**LOC100800946 – Metalloenzyme domain-containing protein, Glycine max**

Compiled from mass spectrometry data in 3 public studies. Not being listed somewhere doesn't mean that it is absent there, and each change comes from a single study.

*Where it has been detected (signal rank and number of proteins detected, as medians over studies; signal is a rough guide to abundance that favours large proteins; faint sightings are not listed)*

• seed: #1400 of 3500 (1 study)
• alternative protein food: #1600 of 4300 (1 study)
• root: #2800 of 5500 (1 study)